# Map3k12 Mitogen-activated protein kinase kinase kinase 12 in Mus musculus [Q60700]

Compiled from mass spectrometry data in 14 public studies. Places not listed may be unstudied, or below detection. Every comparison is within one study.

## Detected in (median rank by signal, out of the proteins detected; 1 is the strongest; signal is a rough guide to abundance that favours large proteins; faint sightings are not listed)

- urine — #1000 of 2000 (1 study)
- cortical neurons — #4900 of 8600 (1 study)
- brain — #5000 of 8500 (4 studies, 4700 to 5300)
- thalamus — #5200 of 8800 (1 study)
- striatum — #5100 of 8300 (2 studies, 5100 to 5200)
- primary neurons — #5900 of 9200 (1 study)

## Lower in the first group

- brain of C57BL/6J mice; 4 weeks vs 1 week of age: 1.8-fold (n=9)

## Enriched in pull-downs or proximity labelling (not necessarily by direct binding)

- streptavidin pull-downs of APEX2-biotinylated proteins from the striatum of adult mice with Anxa1-Cre-targeted dopamine axons; Anxa1-Cre APEX2 pull-down vs Cre-negative control, Lrrk2 G2019S vehicle: 22-fold (n=3)
- streptavidin pull-downs of APEX2-biotinylated proteins from the substantia nigra pars compacta of adult mice with Anxa1-Cre-targeted dopamine neurons; Anxa1-Cre APEX2 pull-down vs Cre-negative control, Lrrk2 G2019S vehicle: 29-fold (n=3)

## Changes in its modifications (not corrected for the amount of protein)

- S533 phosphorylation (Q60700): ULK1/ULK2 double knockout mouse embryonic fibroblasts; HBSS starvation (1 h) vs fed DMEM, in ULK1-re-expressing cells: 2.1-fold higher (n=5)
- T37 phosphorylation (Q60700): hippocampus of adult male C57BL/6N mice; pilocarpine-induced status epilepticus vs mock treatment, both 24 h after, diazepam given to both: 1.5-fold lower (n=4)